Title: Proteins co-immunoprecipitated with PML from nuclear extracts of human triple-negative breast cancer cells, against a peptide-blocked antibody control

PML is a stress-responsive nuclear protein that scaffolds PML nuclear bodies, structures that gather many partner proteins, often through SUMO modification. Nuclear extracts of human triple-negative breast cancer cells were immunoprecipitated with an anti-PML antibody. In the control, an excess of soluble PML peptide was added to occupy the antibody's binding site. Proteins recovered by the free antibody but not the blocked one are candidate PML-specific partners.

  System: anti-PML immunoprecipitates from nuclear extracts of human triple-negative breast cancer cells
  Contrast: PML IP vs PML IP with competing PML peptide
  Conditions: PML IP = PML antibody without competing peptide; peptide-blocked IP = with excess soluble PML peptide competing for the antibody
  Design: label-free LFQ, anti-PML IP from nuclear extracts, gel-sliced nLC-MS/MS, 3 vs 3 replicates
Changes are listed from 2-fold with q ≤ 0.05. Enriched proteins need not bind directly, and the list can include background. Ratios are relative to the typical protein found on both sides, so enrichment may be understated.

Of 1334 proteins compared, 4 were enriched.

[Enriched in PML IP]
Protein PML (PML) [P29590]: 11×, 3/3 agree, q=2e-05; Nuclear autoantigen Sp-100 (SP100) [P23497]: 4.8×, 3/3 agree, q=4e-05; Small ubiquitin-related modifier 2 (SUMO2/SUMO4) [P61956]: 3.9×, 3/3 agree, q=0.0002; SUMO-conjugating enzyme UBC9 (UBE2I) [P63279]: 2.9×, 3/3 agree, q=0.03.

Besides PML itself, enriched proteins include core PML nuclear body components: the body protein SP100, SUMO2 and the SUMO-conjugating enzyme UBC9, consistent with the SUMO-dependent assembly of these bodies.